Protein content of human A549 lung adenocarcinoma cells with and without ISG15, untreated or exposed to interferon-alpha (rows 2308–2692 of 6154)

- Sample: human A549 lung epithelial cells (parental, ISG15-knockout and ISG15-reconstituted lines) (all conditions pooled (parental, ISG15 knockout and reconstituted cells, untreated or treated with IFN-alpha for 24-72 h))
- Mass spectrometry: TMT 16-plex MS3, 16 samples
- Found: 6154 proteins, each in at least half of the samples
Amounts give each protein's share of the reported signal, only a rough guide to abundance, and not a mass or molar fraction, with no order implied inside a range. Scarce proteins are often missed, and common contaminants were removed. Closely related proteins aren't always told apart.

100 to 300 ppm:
- ABTB3 (Ankyrin repeat- and BTB/POZ domain-containing protein 3)
- ACBD3 (Golgi resident protein GCP60)
- AGFG1 (Arf-GAP domain and FG repeat-containing protein 1)
- AHCYL1 (S-adenosylhomocysteine hydrolase-like protein 1)
- AIFM2 (Ferroptosis suppressor protein 1)
- AKAP17A (A-kinase anchor protein 17A)
- AKAP8L (A-kinase anchor protein 8-like)
- ALDOC (Fructose-bisphosphate aldolase C)
- ALG1 (Chitobiosyldiphosphodolichol beta-mannosyltransferase)
- ALG5 (Dolichyl-phosphate beta-glucosyltransferase)
- ANPEP (Aminopeptidase N)
- ARFGEF2 (Brefeldin A-inhibited guanine nucleotide-exchange protein 2)
- ARID4B (AT-rich interactive domain-containing protein 4B)
- ATP1B3 (Sodium/potassium-transporting ATPase subunit beta-3)
- ATP6V0A1 (V-type proton ATPase 116 kDa subunit a 1)
- ATP6V1D (V-type proton ATPase subunit D)
- ATP7A (Copper-transporting ATPase 1)
- AUH (Methylglutaconyl-CoA hydratase, mitochondrial)
- BCL2L13 (Bcl-2-like protein 13)
- BIN1 (Myc box-dependent-interacting protein 1)
- BLMH (Bleomycin hydrolase)
- CARMIL1 (F-actin-uncapping protein LRRC16A)
- CBX4 (E3 SUMO-protein ligase CBX4)
- CBX8 (Chromobox protein homolog 8)
- CD151 (CD151 antigen)
- CDC42BPA (Serine/threonine-protein kinase MRCK alpha)
- CETN2 (Centrin-2)
- CMC1 (COX assembly mitochondrial protein homolog)
- CNOT3 (CCR4-NOT transcription complex subunit 3)
- CRNKL1 (Crooked neck-like protein 1)
- CTPS2 (CTP synthase 2)
- DDX28 (Probable ATP-dependent RNA helicase DDX28)
- DDX51 (ATP-dependent RNA helicase DDX51)
- DHX57 (Putative ATP-dependent RNA helicase DHX57)
- DNAAF5 (Dynein axonemal assembly factor 5)
- DOCK9 (Dedicator of cytokinesis protein 9)
- DPP9 (Dipeptidyl peptidase 9)
- ECT2 (Protein ECT2)
- EEF1E1 (Eukaryotic translation elongation factor 1 epsilon-1)
- EIF2B3 (Translation initiation factor eIF2B subunit gamma)
- EMC3 (ER membrane protein complex subunit 3)
- EPHB2 (Ephrin type-B receptor 2)
- ERAL1 (GTPase Era, mitochondrial)
- EWSR1 (RNA-binding protein EWS)
- FAM3C (Protein FAM3C)
- GATAD2A (Transcriptional repressor p66-alpha)
- GCC1 (GRIP and coiled-coil domain-containing protein 1)
- GCDH (Glutaryl-CoA dehydrogenase, mitochondrial)
- GCLM (Glutamate--cysteine ligase regulatory subunit)
- GET3 (ATPase GET3)
- GTF2B (Transcription initiation factor IIB)
- GTF2E1 (General transcription factor IIE subunit 1)
- HRAS (GTPase HRas)
- ILVBL (2-hydroxyacyl-CoA lyase 2)
- IMPDH1 (Inosine-5'-monophosphate dehydrogenase 1)
- IMUP (Immortalization up-regulated protein)
- IPO9 (Importin-9)
- IRF2BP2 (Interferon regulatory factor 2-binding protein 2)
- IRF2BPL (Probable E3 ubiquitin-protein ligase IRF2BPL)
- ITPA (Inosine triphosphate pyrophosphatase)
- IWS1 (Protein IWS1 homolog)
- KAT7 (Histone acetyltransferase KAT7)
- KPNA6 (Importin subunit alpha-7)
- LCLAT1 (Lysocardiolipin acyltransferase 1)
- LSM2 (U6 snRNA-associated Sm-like protein LSm2)
- MAGT1 (Dolichyl-diphosphooligosaccharide--protein glycosyltransferase subunit MAGT1)
- MECP2 (Methyl-CpG-binding protein 2)
- METAP1 (Methionine aminopeptidase 1)
- MICAL3 ([F-actin]-monooxygenase MICAL3)
- MRM3 (rRNA methyltransferase 3, mitochondrial)
- MRPL19 (Large ribosomal subunit protein bL19m)
- MRPL38 (Large ribosomal subunit protein mL38)
- MRPL43 (Large ribosomal subunit protein mL43)
- MRPS10 (Small ribosomal subunit protein uS10m)
- MRPS17 (Small ribosomal subunit protein uS17m)
- MRPS26 (Small ribosomal subunit protein mS26)
- MTIF2 (Translation initiation factor IF-2, mitochondrial)
- MTX1 (Metaxin-1)
- NELFE (Negative elongation factor E)
- NOL9 (Polynucleotide 5'-hydroxyl-kinase NOL9)
- NPC2 (NPC intracellular cholesterol transporter 2)
- OSBPL8 (Oxysterol-binding protein-related protein 8)
- PAIP1 (Polyadenylate-binding protein-interacting protein 1)
- PALS1 (Protein PALS1)
- PATL1 (Protein PAT1 homolog 1)
- PDE12 (2',5'-phosphodiesterase 12)
- PDLIM7 (PDZ and LIM domain protein 7)
- PDPR (Pyruvate dehydrogenase phosphatase regulatory subunit, mitochondrial)
- PGM2 (Phosphopentomutase)
- PHPT1 (14 kDa phosphohistidine phosphatase)
- PIP4K2B (Phosphatidylinositol 5-phosphate 4-kinase type-2 beta)
- PLCD3 (1-phosphatidylinositol 4,5-bisphosphate phosphodiesterase delta-3)
- PLSCR1 (Phospholipid scramblase 1)
- POGZ (Pogo transposable element with ZNF domain)
- PPIG (Peptidyl-prolyl cis-trans isomerase G)
- PPIL4 (Peptidyl-prolyl cis-trans isomerase-like 4)
- PPP1R9B (Neurabin-2)
- PPP4R2 (Serine/threonine-protein phosphatase 4 regulatory subunit 2)
- PRMT3 (Protein arginine N-methyltransferase 3)
- PSME3IP1 (PSME3-interacting protein)
- PTP4A1 (Protein tyrosine phosphatase type IVA 1)
- QDPR (Dihydropteridine reductase)
- QKI (KH domain-containing RNA-binding protein QKI)
- RAB2A (Ras-related protein Rab-2A)
- RCC1 (Regulator of chromosome condensation)
- REXO4 (RNA exonuclease 4)
- RPL36AL (Ribosomal protein eL42-like)
- RPRD2 (Regulation of nuclear pre-mRNA domain-containing protein 2)
- RRAGB (Ras-related GTP-binding protein B)
- S100A4 (Protein S100-A4)
- SETD2 (Histone-lysine N-methyltransferase SETD2)
- SF3B5 (Splicing factor 3B subunit 5)
- SKIC8 (Superkiller complex protein 8)
- SLC1A5 (Neutral amino acid transporter B(0))
- SLC4A7 (Sodium bicarbonate cotransporter 3)
- SMAP (Small acidic protein)
- SMARCD2 (SWI/SNF-related matrix-associated actin-dependent regulator of chromatin subfamily D member 2)
- SNRNP40 (U5 small nuclear ribonucleoprotein 40 kDa protein)
- SPART (Spartin)
- SRM (Spermidine synthase)
- SRP19 (Signal recognition particle 19 kDa protein)
- SSR4 (Translocon-associated protein subunit delta)
- STX5 (Syntaxin-5)
- TAF9 (Transcription initiation factor TFIID subunit 9)
- TBC1D5 (TBC1 domain family member 5)
- TM9SF2 (Transmembrane 9 superfamily member 2)
- TMEM263 (Transmembrane protein 263)
- TOR1AIP2 (Torsin-1A-interacting protein 2)
- TRIR (Telomerase RNA component interacting RNase)
- TRMT1L (tRNA (guanine(27)-N(2))-dimethyltransferase)
- TTC19 (Tetratricopeptide repeat protein 19, mitochondrial)
- TTLL12 (Tubulin--tyrosine ligase-like protein 12)
- USP34 (Ubiquitin carboxyl-terminal hydrolase 34)
- USP36 (Ubiquitin carboxyl-terminal hydrolase 36)
- UTP18 (U3 small nucleolar RNA-associated protein 18 homolog)
- VAC14 (Protein VAC14 homolog)
- VPS33B (Vacuolar protein sorting-associated protein 33B)
- VRK1 (Serine/threonine-protein kinase VRK1)
- WDR44 (WD repeat-containing protein 44)
- YES1 (Tyrosine-protein kinase Yes)
- YY1 (Transcriptional repressor protein YY1)
- ZMYM4 (Zinc finger MYM-type protein 4)

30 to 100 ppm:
- ABI2 (Abl interactor 2)
- ABR (Active breakpoint cluster region-related protein)
- ACAA1 (3-ketoacyl-CoA thiolase, peroxisomal)
- AFDN (Afadin)
- AK1 (Adenylate kinase isoenzyme 1)
- ALDH1L2 (Mitochondrial 10-formyltetrahydrofolate dehydrogenase)
- AP2S1 (AP-2 complex subunit sigma)
- AP3M1 (AP-3 complex subunit mu-1)
- ARFIP1 (Arfaptin-1)
- ARHGAP18 (Rho GTPase-activating protein 18)
- ARHGAP21 (Rho GTPase-activating protein 21)
- ARHGAP5 (Rho GTPase-activating protein 5)
- ARMT1 (Damage-control phosphatase ARMT1)
- ASAH1 (Acid ceramidase)
- ATAD1 (Outer mitochondrial transmembrane helix translocase)
- ATAD2 (ATPase family AAA domain-containing protein 2)
- ATP1A4 (Sodium/potassium-transporting ATPase subunit alpha-4)
- BCAP29 (B-cell receptor-associated protein 29)
- BCAR1 (Breast cancer anti-estrogen resistance protein 1)
- BICC1 (Protein bicaudal C homolog 1)
- BZW2 (eIF5-mimic protein 1)
- C17orf75 (Protein Njmu-R1)
- CANT1 (Soluble calcium-activated nucleotidase 1)
- CBR3 (Carbonyl reductase [NADPH] 3)
- CBR4 (3-oxoacyl-[acyl-carrier-protein] reductase)
- CCDC88A (Girdin)
- CFDP1 (Craniofacial development protein 1)
- CGAS (Cyclic GMP-AMP synthase)
- CHID1 (Chitinase domain-containing protein 1)
- CHMP1A (Charged multivesicular body protein 1a)
- CHMP3 (Charged multivesicular body protein 3)
- CLCC1 (Chloride channel CLIC-like protein 1)
- CMPK2 (UMP-CMP kinase 2, mitochondrial)
- CNOT10 (CCR4-NOT transcription complex subunit 10)
- COPS6 (COP9 signalosome complex subunit 6)
- COQ8B (Atypical kinase COQ8B, mitochondrial)
- COX19 (Cytochrome c oxidase assembly protein COX19)
- CPSF4 (Cleavage and polyadenylation specificity factor subunit 4)
- CRK (Adapter molecule crk)
- CRKL (Crk-like protein)
- CTSS (Cathepsin S)
- CUL4A (Cullin-4A)
- DAPK1 (Death-associated protein kinase 1)
- DBT (Lipoamide acyltransferase component of branched-chain alpha-keto acid dehydrogenase complex, mitochondrial)
- DCAF13 (DDB1- and CUL4-associated factor 13)
- DCXR (L-xylulose reductase)
- DECR2 (Peroxisomal 2,4-dienoyl-CoA reductase [(3E)-enoyl-CoA-producing])
- DNAJC16 (DnaJ homolog subfamily C member 16)
- DNAJC5 (DnaJ homolog subfamily C member 5)
- DPM1 (Dolichol-phosphate mannosyltransferase subunit 1)
- DUT (Deoxyuridine 5'-triphosphate nucleotidohydrolase, mitochondrial)
- ECE1 (Endothelin-converting enzyme 1)
- ECHDC1 (Ethylmalonyl-CoA decarboxylase)
- EGLN1 (Egl nine homolog 1)
- EIF1 (Eukaryotic translation initiation factor 1)
- EIF4E (Eukaryotic translation initiation factor 4E)
- EIF4H (Eukaryotic translation initiation factor 4H)
- ELOA (Elongin-A)
- EMC2 (ER membrane protein complex subunit 2)
- ENY2 (Transcription and mRNA export factor ENY2)
- EPS8L2 (Epidermal growth factor receptor kinase substrate 8-like protein 2)
- EVPL (Envoplakin)
- EXOC2 (Exocyst complex component 2)
- EXOSC2 (Exosome complex component RRP4)
- EXOSC9 (Exosome complex component RRP45)
- FAM114A1 (Protein NOXP20)
- FAM98A (Protein FAM98A)
- FGD6 (FYVE, RhoGEF and PH domain-containing protein 6)
- FIP1L1 (Pre-mRNA 3'-end-processing factor FIP1)
- FNBP4 (Formin-binding protein 4)
- GAR1 (H/ACA ribonucleoprotein complex subunit 1)
- GFM2 (Ribosome-releasing factor 2, mitochondrial)
- GMPR2 (GMP reductase 2)
- GNAQ (Guanine nucleotide-binding protein G(q) subunit alpha)
- GNG12 (Guanine nucleotide-binding protein G(I)/G(S)/G(O) subunit gamma-12)
- GOLPH3 (Golgi phosphoprotein 3)
- GPRC5C (G-protein coupled receptor family C group 5 member C)
- HACD3 (Very-long-chain (3R)-3-hydroxyacyl-CoA dehydratase 3)
- HBS1L (HBS1-like protein)
- HCCS (Holocytochrome c-type synthase)
- HERC4 (Probable E3 ubiquitin-protein ligase HERC4)
- HMBS (Porphobilinogen deaminase)
- HMGCL (Hydroxymethylglutaryl-CoA lyase, mitochondrial)
- HNRNPH2 (Heterogeneous nuclear ribonucleoprotein H2)
- HSPA14 (Heat shock 70 kDa protein 14)
- HSPBP1 (Hsp70-binding protein 1)
- IFNLR1 (Interferon lambda receptor 1)
- IGF2BP2 (Insulin-like growth factor 2 mRNA-binding protein 2)
- IREB2 (Iron-responsive element-binding protein 2)
- IRF9 (Interferon regulatory factor 9)
- KIAA1671 (Uncharacterized protein KIAA1671)
- KIF14 (Kinesin-like protein KIF14)
- LEMD3 (Inner nuclear membrane protein Man1)
- LIMD1 (LIM domain-containing protein 1)
- LLPH (Protein LLP homolog)
- LUC7L (Putative RNA-binding protein Luc7-like 1)
- LYN (Tyrosine-protein kinase Lyn)
- LYPLAL1 (Lysophospholipase-like protein 1)
- M6PR (Cation-dependent mannose-6-phosphate receptor)
- MAP2K6 (Dual specificity mitogen-activated protein kinase kinase 6)
- MAP7D1 (MAP7 domain-containing protein 1)
- MAPK3 (Mitogen-activated protein kinase 3)
- MAPRE3 (Microtubule-associated protein RP/EB family member 3)
- MED17 (Mediator of RNA polymerase II transcription subunit 17)
- MLYCD (Malonyl-CoA decarboxylase, mitochondrial)
- MORF4L1 (Mortality factor 4-like protein 1)
- MPST (3-mercaptopyruvate sulfurtransferase)
- MRPL28 (Large ribosomal subunit protein bL28m)
- MRPL30 (Large ribosomal subunit protein uL30m)
- MRPL47 (Large ribosomal subunit protein uL29m)
- MRPL50 (Large ribosomal subunit protein mL50)
- MRPL9 (Large ribosomal subunit protein bL9m)
- MRPS12 (Small ribosomal subunit protein uS12m)
- MRRF (Ribosome-recycling factor, mitochondrial)
- MSI2 (RNA-binding protein Musashi homolog 2)
- MTCH1 (Mitochondrial carrier homolog 1)
- MTHFS (5-formyltetrahydrofolate cyclo-ligase)
- MTPN (Myotrophin)
- MVK (Mevalonate kinase)
- MYO19 (Unconventional myosin-XIX)
- NCBP2 (Nuclear cap-binding protein subunit 2)
- NCOA3 (Nuclear receptor coactivator 3)
- NCSTN (Nicastrin)
- NDUFB5 (NADH dehydrogenase [ubiquinone] 1 beta subcomplex subunit 5, mitochondrial)
- NDUFB9 (NADH dehydrogenase [ubiquinone] 1 beta subcomplex subunit 9)
- NDUFS8 (NADH dehydrogenase [ubiquinone] iron-sulfur protein 8, mitochondrial)
- NELFA (Negative elongation factor A)
- NF1 (Neurofibromin)
- NF2 (Merlin)
- NFU1 (NFU1 iron-sulfur cluster scaffold homolog, mitochondrial)
- NFXL1 (NF-X1-type zinc finger protein NFXL1)
- NMT2 (Glycylpeptide N-tetradecanoyltransferase 2)
- NOA1 (Nitric oxide-associated protein 1)
- NPEPL1 (Probable aminopeptidase NPEPL1)
- NUBPL (Iron-sulfur cluster transfer protein NUBPL)
- NUDT9 (ADP-ribose pyrophosphatase, mitochondrial)
- NUP62 (Nuclear pore glycoprotein p62)
- OAS1 (2'-5'-oligoadenylate synthase 1)
- OCIAD1 (OCIA domain-containing protein 1)
- OGA (Protein O-GlcNAcase)
- ORC2 (Origin recognition complex subunit 2)
- OXA1L (Mitochondrial inner membrane protein OXA1L)
- OXSR1 (Serine/threonine-protein kinase OSR1)
- PAFAH1B3 (Platelet-activating factor acetylhydrolase IB subunit alpha1)
- PALM2AKAP2 (PALM2-AKAP2 fusion protein)
- PAPOLA (Poly(A) polymerase alpha)
- PBK (Lymphokine-activated killer T-cell-originated protein kinase)
- PCID2 (PCI domain-containing protein 2)
- PDP1 ([Pyruvate dehydrogenase [acetyl-transferring]]-phosphatase 1, mitochondrial)
- PDZD8 (PDZ domain-containing protein 8)
- PELO (Protein pelota homolog)
- PGM3 (Phosphoacetylglucosamine mutase)
- PGP (Glycerol-3-phosphate phosphatase)
- PHYH (Phytanoyl-CoA dioxygenase, peroxisomal)
- PIN4 (Peptidyl-prolyl cis-trans isomerase NIMA-interacting 4)
- PKP2 (Plakophilin-2)
- PNKP (Bifunctional polynucleotide phosphatase/kinase)
- POFUT1 (GDP-fucose protein O-fucosyltransferase 1)
- POLA1 (DNA polymerase alpha catalytic subunit)
- POLD3 (DNA polymerase delta subunit 3)
- POLR1C (DNA-directed RNA polymerases I and III subunit RPAC1)
- PPCS (Phosphopantothenate--cysteine ligase)
- PPFIA1 (Liprin-alpha-1)
- PPP1CA (Serine/threonine-protein phosphatase PP1-alpha catalytic subunit)
- PRC1 (Protein regulator of cytokinesis 1)
- PRPS1 (Ribose-phosphate pyrophosphokinase 1)
- PSME4 (Proteasome activator complex subunit 4)
- PTPN12 (Tyrosine-protein phosphatase non-receptor type 12)
- PWP1 (Periodic tryptophan protein 1 homolog)
- PYM1 (Partner of Y14 and mago)
- RAB34 (Ras-related protein Rab-34)
- RAB3C (Ras-related protein Rab-3C)
- RAB5A (Ras-related protein Rab-5A)
- RABEP1 (Rab GTPase-binding effector protein 1)
- RABGAP1 (Rab GTPase-activating protein 1)
- RBBP5 (Retinoblastoma-binding protein 5)
- RBCK1 (RanBP-type and C3HC4-type zinc finger-containing protein 1)
- RBM12B (RNA-binding protein 12B)
- RBM6 (RNA-binding protein 6)
- RBMXL2 (RNA-binding motif protein, X-linked-like-2)
- REEP3 (Receptor expression-enhancing protein 3)
- RFC5 (Replication factor C subunit 5)
- RHOT1 (Mitochondrial Rho GTPase 1)
- RMDN3 (Regulator of microtubule dynamics protein 3)
- RPA2 (Replication protein A 32 kDa subunit)
- RPL36 (Large ribosomal subunit protein eL36)
- RTN4 (Reticulon-4)
- S100A16 (Protein S100-A16)
- SAAL1 (Protein SAAL1)
- SCAF1 (Splicing factor, arginine/serine-rich 19)
- SCYL1 (N-terminal kinase-like protein)
- SDAD1 (Protein SDA1 homolog)
- SEPTIN8 (Septin-8)
- SERPINE2 (Glia-derived nexin)
- SETX (Probable helicase senataxin)
- SIRT1 (NAD-dependent protein deacetylase sirtuin-1)
- SLC25A22 (Mitochondrial glutamate carrier 1)
- SLC7A5 (Large neutral amino acids transporter small subunit 1)
- SNX3 (Sorting nexin-3)
- SNX9 (Sorting nexin-9)
- SORCS1 (VPS10 domain-containing receptor SorCS1)
- SPATS2 (Spermatogenesis-associated serine-rich protein 2)
- SPG7 (Mitochondrial inner membrane m-AAA protease component paraplegin)
- SRBD1 (S1 RNA-binding domain-containing protein 1)
- SRGAP1 (SLIT-ROBO Rho GTPase-activating protein 1)
- SRSF10 (Serine/arginine-rich splicing factor 10)
- SSR1 (Translocon-associated protein subunit alpha)
- STK10 (Serine/threonine-protein kinase 10)
- STK3 (Serine/threonine-protein kinase 3)
- STXBP2 (Syntaxin-binding protein 2)
- SUMO3 (Small ubiquitin-related modifier 3)
- SUN1 (SUN domain-containing protein 1)
- TAOK3 (Serine/threonine-protein kinase TAO3)
- TAPBP (Tapasin)
- TBC1D15 (TBC1 domain family member 15)
- TBC1D9B (TBC1 domain family member 9B)
- TBCD (Tubulin-specific chaperone D)
- TBK1 (Serine/threonine-protein kinase TBK1)
- TDRD3 (Tudor domain-containing protein 3)
- TECR (Very-long-chain enoyl-CoA reductase)
- THNSL1 (Threonine synthase-like 1)
- TICAM2 (TIR domain-containing adapter molecule 2)
- TK1 (Thymidine kinase, cytosolic)
- TLK1 (Serine/threonine-protein kinase tousled-like 1)
- TMEM30A (Cell cycle control protein 50A)
- TOM1L1 (TOM1-like protein 1)
- TOMM22 (Mitochondrial import receptor subunit TOM22 homolog)
- TOMM34 (Mitochondrial import receptor subunit TOM34)
- TUBGCP2 (Gamma-tubulin complex component 2)
- UMPS (Uridine 5'-monophosphate synthase)
- USP47 (Ubiquitin carboxyl-terminal hydrolase 47)
- UTP25 (U3 small nucleolar RNA-associated protein 25 homolog)
- VPS28 (Vacuolar protein sorting-associated protein 28 homolog)
- VPS53 (Vacuolar protein sorting-associated protein 53 homolog)
- WASF2 (Actin-binding protein WASF2)
- WASHC2C (WASH complex subunit 2C)
- WDR46 (WD repeat-containing protein 46)
- WDR70 (WD repeat-containing protein 70)
- XPNPEP3 (Xaa-Pro aminopeptidase 3)
- ZFHX3 (Zinc finger homeobox protein 3)
- ZFYVE16 (Zinc finger FYVE domain-containing protein 16)
- ZNF217 (Zinc finger protein 217)
- ZNF280C (Zinc finger protein 280C)